serC – Phosphoserine aminotransferase in Mycobacterium tuberculosis [P9WQ73]

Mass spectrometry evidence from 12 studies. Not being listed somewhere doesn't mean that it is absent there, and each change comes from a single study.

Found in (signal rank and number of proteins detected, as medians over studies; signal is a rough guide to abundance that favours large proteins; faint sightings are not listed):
cultured cells [#230 of 2000 (11 studies, middle half 180 to 250)]

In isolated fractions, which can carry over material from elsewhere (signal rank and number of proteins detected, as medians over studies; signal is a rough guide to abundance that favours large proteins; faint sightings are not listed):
cultured cells, culture medium [#120 of 780 (1 study)]

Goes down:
culture filtrate of Mycobacterium tuberculosis clinical isolate S169 cultures; acid stress pH 4.5 vs pH 6.5: 5.6-fold (n=3)